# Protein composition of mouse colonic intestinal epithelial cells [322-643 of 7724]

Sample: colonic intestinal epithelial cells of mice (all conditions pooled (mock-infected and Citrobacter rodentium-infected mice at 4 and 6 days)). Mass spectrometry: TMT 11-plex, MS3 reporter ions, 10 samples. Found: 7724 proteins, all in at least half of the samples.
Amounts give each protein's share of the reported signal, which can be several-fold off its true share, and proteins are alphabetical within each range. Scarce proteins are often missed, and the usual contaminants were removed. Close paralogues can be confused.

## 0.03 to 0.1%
gene,protein
Aars1,"Alanine--tRNA ligase, cytoplasmic"
Abat,"4-aminobutyrate aminotransferase, mitochondrial"
Abcc3,ATP-binding cassette sub-family C member 3
Abcf1,ATP-binding cassette sub-family F member 1
Acaa1a,"3-ketoacyl-CoA thiolase A, peroxisomal"
Acaa2,"3-ketoacyl-CoA thiolase, mitochondrial"
Acad9,"Complex I assembly factor ACAD9, mitochondrial"
Acadm,"Medium-chain specific acyl-CoA dehydrogenase, mitochondrial"
Acads,"Short-chain specific acyl-CoA dehydrogenase, mitochondrial"
Acat1,"Acetyl-CoA acetyltransferase, mitochondrial"
Acin1,Apoptotic chromatin condensation inducer in the nucleus
Aco1,Cytoplasmic aconitate hydratase
Acox1,Peroxisomal acyl-coenzyme A oxidase 1
Acsf2,"Medium-chain acyl-CoA ligase ACSF2, mitochondrial"
Acsl1,Long-chain-fatty-acid--CoA ligase 1
Actr2,Actin-related protein 2
Adh1,Alcohol dehydrogenase 1
Ahctf1,Protein ELYS
Ahcy,Adenosylhomocysteinase
Ak3,"GTP:AMP phosphotransferase AK3, mitochondrial"
Akr1c13,Aldo-keto reductase family 1 member C13
Anxa11,Annexin A11
Anxa4,Annexin A4
Ap3b1,AP-3 complex subunit beta-1
Ap3d1,AP-3 complex subunit delta-1
Api5,Apoptosis inhibitor 5
Arcn1,Coatomer subunit delta
Arfgef1,Brefeldin A-inhibited guanine nucleotide-exchange protein 1
Arfgef2,Brefeldin A-inhibited guanine nucleotide-exchange protein 2
Arhgap1,Rho GTPase-activating protein 1
Atad3a,ATPase family AAA domain-containing protein 3A
Atic,Bifunctional purine biosynthesis protein ATIC
Atp13a1,Endoplasmic reticulum transmembrane helix translocase
Atp2b1,Plasma membrane calcium-transporting ATPase 1
Atp5po,"ATP synthase peripheral stalk subunit OSCP, mitochondrial"
Atp8b1,Phospholipid-transporting ATPase IC
Baiap2l1,BAR/IMD domain-containing adapter protein 2-like 1
Baz1b,Tyrosine-protein kinase BAZ1B
Birc6,Dual E2 ubiquitin-conjugating enzyme/E3 ubiquitin-protein ligase BIRC6
Bpnt1,"3'(2'),5'-bisphosphate nucleotidase 1"
Calm3,Calmodulin-3
Cand1,Cullin-associated NEDD8-dissociated protein 1
Cant1,Soluble calcium-activated nucleotidase 1
Capn1,Calpain-1 catalytic subunit
Capzb,F-actin-capping protein subunit beta
Cast,Calpastatin
Cat,Catalase
Cbr1,Carbonyl reductase [NADPH] 1
Ccar2,Cell cycle and apoptosis regulator protein 2
Ccdc47,PAT complex subunit CCDC47
Cct6a,T-complex protein 1 subunit zeta
Cdc42bpb,Serine/threonine-protein kinase MRCK beta
Cdc5l,Cell division cycle 5-like protein
Cfl1,Cofilin-1
Chdh,"Choline dehydrogenase, mitochondrial"
Ckap4,Cytoskeleton-associated protein 4
Clmn,Calmin
Cluh,Clustered mitochondria protein homolog
Cmpk1,UMP-CMP kinase
Cnot1,CCR4-NOT transcription complex subunit 1
Cnp,"2',3'-cyclic-nucleotide 3'-phosphodiesterase"
Col12a1,Collagen alpha-1(XII) chain
Copg1,Coatomer subunit gamma-1
Cox4i1,"Cytochrome c oxidase subunit 4 isoform 1, mitochondrial"
Cox6a1,"Cytochrome c oxidase subunit 6A1, mitochondrial"
Cox7a2,"Cytochrome c oxidase subunit 7A2, mitochondrial"
Cpt1a,"Carnitine O-palmitoyltransferase 1, liver isoform"
Cpt2,"Carnitine O-palmitoyltransferase 2, mitochondrial"
Csde1,Cold shock domain-containing protein E1
Cttn,Src substrate cortactin
Cyb5r3,NADH-cytochrome b5 reductase 3
Cycs,"Cytochrome c, somatic"
Cyp51a1,Lanosterol 14-alpha demethylase
Dars1,"Aspartate--tRNA ligase, cytoplasmic"
Dctn1,Dynactin subunit 1
Ddx46,Probable ATP-dependent RNA helicase DDX46
Dhx15,ATP-dependent RNA helicase DHX15
Dlat,"Dihydrolipoyllysine-residue acetyltransferase component of pyruvate dehydrogenase complex, mitochondrial"
Dlst,"Dihydrolipoyllysine-residue succinyltransferase component of 2-oxoglutarate dehydrogenase complex, mitochondrial"
Dnaja1,DnaJ homolog subfamily A member 1
Dnajb11,DnaJ homolog subfamily B member 11
Dnm1l,Dynamin-1-like protein
Dnmt1,DNA (cytosine-5)-methyltransferase 1
Dock1,Dedicator of cytokinesis protein 1
Dpp3,Dipeptidyl peptidase 3
Dst,Dystonin
Echs1,"Enoyl-CoA hydratase, mitochondrial"
Ecpas,Proteasome adapter and scaffold protein ECM29
Eif3b,Eukaryotic translation initiation factor 3 subunit B
Eif3c,Eukaryotic translation initiation factor 3 subunit C
Eif3d,Eukaryotic translation initiation factor 3 subunit D
Eif3l,Eukaryotic translation initiation factor 3 subunit L
Eif4a1,Eukaryotic initiation factor 4A-I
Eif4g2,Eukaryotic translation initiation factor 4 gamma 2
Eif5a,Eukaryotic translation initiation factor 5A-1
Eif5b,Eukaryotic translation initiation factor 5B
Eps8,Epidermal growth factor receptor kinase substrate 8
Erap1,Endoplasmic reticulum aminopeptidase 1
Erbin,Erbin
Erp44,Endoplasmic reticulum resident protein 44
Etfb,Electron transfer flavoprotein subunit beta
Etfdh,"Electron transfer flavoprotein-ubiquinone oxidoreductase, mitochondrial"
Exoc7,Exocyst complex component 7
FAM120A,Constitutive coactivator of PPAR-gamma-like protein 1
Fam3d,Protein FAM3D
Fam83h,Protein FAM83H
Fbl,rRNA 2'-O-methyltransferase fibrillarin
Fhl1,Four and a half LIM domains protein 1
Fkbp4,Peptidyl-prolyl cis-trans isomerase FKBP4
Flii,Protein flightless-1 homolog
Fndc3a,Fibronectin type-III domain-containing protein 3A
G3bp1,Ras GTPase-activating protein-binding protein 1
Gale,UDP-glucose 4-epimerase
Gart,Trifunctional purine biosynthetic protein adenosine-3
Glod4,Glyoxalase domain-containing protein 4
Golga2,Golgin subfamily A member 2
Golga3,Golgin subfamily A member 3
Golga5,Golgin subfamily A member 5
Got2,"Aspartate aminotransferase, mitochondrial"
Gpi,Glucose-6-phosphate isomerase
Gsto1,Glutathione S-transferase omega-1
H1-0,Histone H1.0
H1-5,Histone H1.5
H3c2,Histone H3.2
Hba,Hemoglobin subunit alpha
Hcfc1,Host cell factor 1
Hip1r,Huntingtin-interacting protein 1-related protein
Hmgb1,High mobility group protein B1
Hmgcs2,"Hydroxymethylglutaryl-CoA synthase, mitochondrial"
Hmgn5,High mobility group nucleosome-binding domain-containing protein 5
Hnrnpa1,Heterogeneous nuclear ribonucleoprotein A1
Hnrnpc,Heterogeneous nuclear ribonucleoproteins C1/C2
Hnrnpk,Heterogeneous nuclear ribonucleoprotein K
Hnrnpll,Heterogeneous nuclear ribonucleoprotein L-like
Hsd17b4,Peroxisomal multifunctional enzyme type 2
Hsph1,Heat shock protein 105 kDa
Ide,Insulin-degrading enzyme
Idh2,"Isocitrate dehydrogenase [NADP], mitochondrial"
Igf2r,Cation-independent mannose-6-phosphate receptor
Ipo5,Importin-5
Itga6,Integrin alpha-6
Itgb1,Integrin beta-1
Kars1,Lysine--tRNA ligase
Kpnb1,Importin subunit beta-1
Larp1,La-related protein 1
Lars1,"Leucine--tRNA ligase, cytoplasmic"
Lbr,Delta(14)-sterol reductase LBR
Lgals3,Galectin-3
Llgl2,LLGL scribble cell polarity complex component 2
Lman2,Vesicular integral-membrane protein VIP36
Lmnb2,Lamin-B2
Lpp,Lipoma-preferred partner homolog
Lrrfip1,Leucine-rich repeat flightless-interacting protein 1
Ltf,Lactotransferrin
Luzp1,Leucine zipper protein 1
Macroh2a1,Core histone macro-H2A.1
Man2a1,Alpha-mannosidase 2
Manf,Mesencephalic astrocyte-derived neurotrophic factor
Map4,Microtubule-associated protein 4
Mccc1,"Methylcrotonoyl-CoA carboxylase subunit alpha, mitochondrial"
Mdh1,"Malate dehydrogenase, cytoplasmic"
Me2,"NAD-dependent malic enzyme, mitochondrial"
Mecr,"Enoyl-[acyl-carrier-protein] reductase, mitochondrial"
Metap2,Methionine aminopeptidase 2
Mgat4c,"Alpha-1,3-mannosyl-glycoprotein 4-beta-N-acetylglucosaminyltransferase C"
Mgst3,"Glutathione S-transferase 3, mitochondrial"
Mia2,Melanoma inhibitory activity protein 2
Mlec,Malectin
Mmut,"Methylmalonyl-CoA mutase, mitochondrial"
Mtdh,Protein LYRIC
Mthfd1l,"Monofunctional C1-tetrahydrofolate synthase, mitochondrial"
Muc13,Mucin-13
Mylk,"Myosin light chain kinase, smooth muscle"
Myo1c,Unconventional myosin-Ic
Napa,Alpha-soluble NSF attachment protein
Nat10,RNA cytidine acetyltransferase
Nckap1,Nck-associated protein 1
Ndufa10,"NADH dehydrogenase [ubiquinone] 1 alpha subcomplex subunit 10, mitochondrial"
Ndufv1,"NADH dehydrogenase [ubiquinone] flavoprotein 1, mitochondrial"
Nherf1,Na(+)/H(+) exchange regulatory cofactor NHE-RF1
Nomo1,BOS complex subunit NOMO1
Nono,Non-POU domain-containing octamer-binding protein
Npepps,Puromycin-sensitive aminopeptidase
Nsf,Vesicle-fusing ATPase
Nup107,Nuclear pore complex protein Nup107
Nup133,Nuclear pore complex protein Nup133
Nup155,Nuclear pore complex protein Nup155
Nup93,Nuclear pore complex protein Nup93
Nup98,Nuclear pore complex protein Nup98-Nup96
Oat,"Ornithine aminotransferase, mitochondrial"
Pa2g4,Proliferation-associated protein 2G4
Pabpc1,Polyadenylate-binding protein 1
Papss2,Bifunctional 3'-phosphoadenosine 5'-phosphosulfate synthase 2
Parp14,Protein mono-ADP-ribosyltransferase PARP14
Parp9,Protein mono-ADP-ribosyltransferase PARP9
Pbrm1,Protein polybromo-1
Pdcd11,Protein RRP5 homolog
Pdha1,"Pyruvate dehydrogenase E1 component subunit alpha, somatic form, mitochondrial"
Pdhb,"Pyruvate dehydrogenase E1 component subunit beta, mitochondrial"
Pdia5,Protein disulfide-isomerase A5
Pdia6,Protein disulfide-isomerase A6
Pdlim1,PDZ and LIM domain protein 1
Pgm2,Phosphopentomutase
Phb1,Prohibitin 1
Plaa,Phospholipase A-2-activating protein
Plcb3,"1-phosphatidylinositol 4,5-bisphosphate phosphodiesterase beta-3"
Plg,Plasminogen
Pnpt1,"Polyribonucleotide nucleotidyltransferase 1, mitochondrial"
Polr2b,DNA-directed RNA polymerase II subunit RPB2
Por,NADPH--cytochrome P450 reductase
Ppa2,"Inorganic pyrophosphatase 2, mitochondrial"
Ppl,Periplakin
Ppp6r3,Serine/threonine-protein phosphatase 6 regulatory subunit 3
Prdx3,"Thioredoxin-dependent peroxide reductase, mitochondrial"
Prep,Prolyl endopeptidase
Prkcd,Protein kinase C delta type
Psap,Prosaposin
Psma5,Proteasome subunit alpha type-5
Psmc2,26S proteasome regulatory subunit 7
Psmc3,26S proteasome regulatory subunit 6A
Psmc4,26S proteasome regulatory subunit 6B
Psmc5,26S proteasome regulatory subunit 8
Psmc6,26S proteasome regulatory subunit 10B
Psmd11,26S proteasome non-ATPase regulatory subunit 11
Psmd2,26S proteasome non-ATPase regulatory subunit 2
Psmd3,26S proteasome non-ATPase regulatory subunit 3
Psme1,Proteasome activator complex subunit 1
Psme2,Proteasome activator complex subunit 2
Ptbp1,Polypyrimidine tract-binding protein 1
Pzp,Pregnancy zone protein
Qars1,Glutamine--tRNA ligase
Rab11a,Ras-related protein Rab-11A
Rab14,Ras-related protein Rab-14
Rab1a,Ras-related protein Rab-1A
Rab7a,Ras-related protein Rab-7a
Rack1,Small ribosomal subunit protein RACK1
Rad50,DNA repair protein RAD50
Rangap1,Ran GTPase-activating protein 1
Rars1,"Arginine--tRNA ligase, cytoplasmic"
Rbm25,RNA-binding protein 25
Rnh1,Ribonuclease inhibitor
Rock2,Rho-associated protein kinase 2
Rpl10,Large ribosomal subunit protein uL16
Rpl10a,Large ribosomal subunit protein uL1
Rpl12,Large ribosomal subunit protein uL11
Rpl13a,Large ribosomal subunit protein uL13
Rpl18a,Large ribosomal subunit protein eL20
Rpl6,Large ribosomal subunit protein eL6
Rpl8,Large ribosomal subunit protein uL2
Rpl9,Large ribosomal subunit protein uL6
Rpn2,Dolichyl-diphosphooligosaccharide--protein glycosyltransferase subunit 2
Rps24,Small ribosomal subunit protein eS24
Rps6,Small ribosomal subunit protein eS6
Rps6ka1,Ribosomal protein S6 kinase alpha-1
Rps6ka3,Ribosomal protein S6 kinase alpha-3
Rpsa,Small ribosomal subunit protein uS2
Rtcb,RNA-splicing ligase RtcB homolog
Ruvbl2,RuvB-like 2
S100a8,Protein S100-A8
Samd9l,Sterile alpha motif domain-containing protein 9-like
Samhd1,Deoxynucleoside triphosphate triphosphohydrolase SAMHD1
Scin,Scinderin
Sdhb,"Succinate dehydrogenase [ubiquinone] iron-sulfur subunit, mitochondrial"
Serbp1,SERPINE1 mRNA-binding protein 1
Serpinb5,Serpin B5
Serpinb6,Serpin B6
Sf3a1,Splicing factor 3A subunit 1
Sfpq,"Splicing factor, proline- and glutamine-rich"
Slc25a13,"Electrogenic aspartate/glutamate antiporter SLC25A13, mitochondrial"
Slc25a24,Mitochondrial adenyl nucleotide antiporter SLC25A24
Slk,STE20-like serine/threonine-protein kinase
Sltm,SAFB-like transcription modulator
Smarca5,SWI/SNF-related matrix-associated actin-dependent regulator of chromatin subfamily A member 5
Smarcc2,SWI/SNF complex subunit SMARCC2
Smc2,Structural maintenance of chromosomes protein 2
Smchd1,Structural maintenance of chromosomes flexible hinge domain-containing protein 1
Son,Protein SON
Srpra,Signal recognition particle receptor subunit alpha
Srrm2,Serine/arginine repetitive matrix protein 2
Srsf1,Serine/arginine-rich splicing factor 1
Ssb,Lupus La protein homolog
Ssr1,Translocon-associated protein subunit alpha
Stat1,Signal transducer and activator of transcription 1
Stim1,Stromal interaction molecule 1
Stip1,Stress-induced-phosphoprotein 1
Stt3a,Dolichyl-diphosphooligosaccharide--protein glycosyltransferase subunit STT3A
Tagln2,Transgelin-2
Taldo1,Transaldolase
Tars1,"Threonine--tRNA ligase 1, cytoplasmic"
Tcof1,Treacle protein
Tep1,Telomerase protein component 1
Tes,Testin
Tfrc,Transferrin receptor protein 1
Tgm2,Protein-glutamine gamma-glutamyltransferase 2
Tjp2,Tight junction protein 2
Tln2,Talin-2
Tmed10,Transmembrane emp24 domain-containing protein 10
Tmed2,Transmembrane emp24 domain-containing protein 2
Tmem214,Transmembrane protein 214
Tmod3,Tropomodulin-3
Tnks1bp1,182 kDa tankyrase-1-binding protein
Tomm70,Mitochondrial import receptor subunit TOM70
Top1,DNA topoisomerase 1
Trim28,Transcription intermediary factor 1-beta
Trim31,E3 ubiquitin-protein ligase TRIM31
Trip12,E3 ubiquitin-protein ligase TRIP12
Txndc5,Thioredoxin domain-containing protein 5
Uaca,Uveal autoantigen with coiled-coil domains and ankyrin repeats
Uba2,SUMO-activating enzyme subunit 2
Ubr5,E3 ubiquitin-protein ligase UBR5
Ubtf,Nucleolar transcription factor 1
Upf1,Regulator of nonsense transcripts 1
Uqcrb,Cytochrome b-c1 complex subunit 7
Uqcrfs1,"Cytochrome b-c1 complex subunit Rieske, mitochondrial"
Uso1,General vesicular transport factor p115
Usp47,Ubiquitin carboxyl-terminal hydrolase 47
Usp5,Ubiquitin carboxyl-terminal hydrolase 5
Usp7,Ubiquitin carboxyl-terminal hydrolase 7
Usp9x,Ubiquitin carboxyl-terminal hydrolase 9X
Utp20,Small subunit processome component 20 homolog
Xpo1,Exportin-1
Ywhae,14-3-3 protein epsilon